# Saccharomyces cerevisiae DPH6, Diphthine--ammonia ligase

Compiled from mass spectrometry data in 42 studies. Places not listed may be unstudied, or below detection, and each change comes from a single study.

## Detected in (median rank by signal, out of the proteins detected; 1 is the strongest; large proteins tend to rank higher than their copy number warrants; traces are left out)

• cultured cells; no. 2100 of 3800 (40 studies, middle half 1500 to 2400)

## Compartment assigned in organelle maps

• cytosol; yeast cells

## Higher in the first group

• 42 °C for 60 min vs 25 °C, wild type, in Saccharomyces cerevisiae cells: 4.5× (n=3)
• Hsf1 depletion with Msn2/Msn4 deletion vs wild type, at 37 °C for 60 min, in Saccharomyces cerevisiae cells: 2.3× (n=3)

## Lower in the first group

• prior heat shock vs no heat shock, 1 h glucose starvation, in haploid Saccharomyces cerevisiae cells grown in SCD medium: 1.6× (n=4)